Title: Arabidopsis thaliana At1g30630, Coatomer subunit epsilon-1

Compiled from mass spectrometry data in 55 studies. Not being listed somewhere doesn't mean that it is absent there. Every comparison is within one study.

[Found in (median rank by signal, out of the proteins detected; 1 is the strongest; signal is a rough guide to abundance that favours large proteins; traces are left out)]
  embryo  #160 of 1900 (1 study)
  seed  #1100 of 7800 (1 study)
  root  #850 of 4800 (7 studies, 510 to 3100)
  dry seed  #710 of 2800 (1 study)
  whole plant  #1100 of 4600 (5 studies, 740 to 1800)
  seedling  #1000 of 3800 (15 studies, middle half 850 to 1300)
  cell suspension culture  #1200 of 4800 (1 study)
  cultured cells  #1000 of 3500 (3 studies, 840 to 1500)
  leaf epidermis  #1200 of 3700 (1 study)
  leaf epidermis (Arabidopsis thaliana with Fusarium graminearum)  #1300 of 3600 (1 study)
  shoot  #1400 of 4400 (5 studies, 710 to 3300)
  rosette  #1500 of 3800 (3 studies, 590 to 2600)
  leaf  #1300 of 2700 (8 studies, middle half 1100 to 1800)
  seedling (Arabidopsis thaliana with Actinacidiphila bryophytorum)  #1400 of 2400 (1 study)
  seedling (Arabidopsis thaliana with Actinacidiphila cocklensis)  #1400 of 2400 (1 study)
  mature pollen  #2000 of 3700 (1 study)

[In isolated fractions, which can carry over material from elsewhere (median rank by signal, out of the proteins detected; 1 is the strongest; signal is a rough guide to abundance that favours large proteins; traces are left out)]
  cell suspension culture, soluble fraction  #170 of 6000 (1 study)
  seed, polysomes  #330 of 5300 (1 study)
  inflorescence, nuclei-enriched extract  #590 of 3200 (1 study)
  leaf, cell wall  #650 of 2300 (1 study)
  seed, monosomes  #1200 of 6300 (1 study)

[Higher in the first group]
  amiNAA10 knockdown vs wild type — leaves of Arabidopsis thaliana — 1.7× (n=3)
  150 mM NaCl for 2 days vs untreated, in Col-0 — seedlings of Arabidopsis thaliana Col-0 — 3.1× (n=3)

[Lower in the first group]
  Cvi-0 vs Col-0, imbibed seeds, monosomal fraction — seeds of Arabidopsis thaliana accession Cvi-0 vs seeds of Arabidopsis thaliana accession Col-0 — 7.8× (n=3)
  Cvi-0 vs Col-0, imbibed seeds, polysomal fraction — seeds of Arabidopsis thaliana accession Cvi-0 vs seeds of Arabidopsis thaliana accession Col-0 — 4.5× (n=3)

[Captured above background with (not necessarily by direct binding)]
  YFP-PAD4 pull-down vs YFP alone — GFP-trap pull-downs from rosette leaves of Arabidopsis thaliana 6 h after Pf0-1 avrRps4 infiltration — 2.3× (n=4)
  SAG101-YFP pull-down vs YFP alone — GFP-trap pull-downs from rosette leaves of Arabidopsis thaliana 6 h after Pf0-1 avrRps4 infiltration — 2.3× (n=4)
  SWP73A-YFP pull-down vs YFP-only control — anti-GFP pull-downs from three-week-old Arabidopsis thaliana plants — 2.4× (n=6)
  TurboID-YFP-LTI6b pull-down vs untagged rhm1-1 background — streptavidin pull-downs from biotin-treated rhm1-1 mutant seedlings expressing TurboID-YFP-LTI6b vs streptavidin pull-downs from biotin-treated rhm1-1 mutant seedlings without TurboID construct — 4.2× (n=3)
  AtMC3-GFP pull-down vs wild-type (no GFP) pull-down, both well-watered — anti-GFP pull-downs from 3-week-old Arabidopsis thaliana plants — 14× (n=4)